## protein-synthesizing GTPase (Os12g0607100) in Oryza sativa

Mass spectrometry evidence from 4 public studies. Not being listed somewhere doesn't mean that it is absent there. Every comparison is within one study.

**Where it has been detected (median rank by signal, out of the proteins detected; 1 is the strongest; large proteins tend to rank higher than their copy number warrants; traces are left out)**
- seed — no. 470 of 6000 (1 study)
- leaf — no. 600 of 7800 (3 studies, 450 to 2400)
- seedling — no. 970 of 4200 (1 study)

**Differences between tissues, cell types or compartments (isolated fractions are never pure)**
- Oryza sativa | seed vs leaf | 1.7x higher (n=3)